NCDN – Neurochondrin, Chlorocebus sabaeus

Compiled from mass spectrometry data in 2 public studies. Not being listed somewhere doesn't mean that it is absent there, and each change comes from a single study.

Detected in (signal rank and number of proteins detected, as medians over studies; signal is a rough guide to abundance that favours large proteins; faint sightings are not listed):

Vero E6 cells (Chlorocebus sabaeus with Severe acute respiratory syndrome coronavirus 2) [no. 2600 of 6100 (1 study)]
Vero E6 cells [no. 2800 of 6100 (1 study)]
COS-7 cells [no. 4300 of 7900 (1 study)]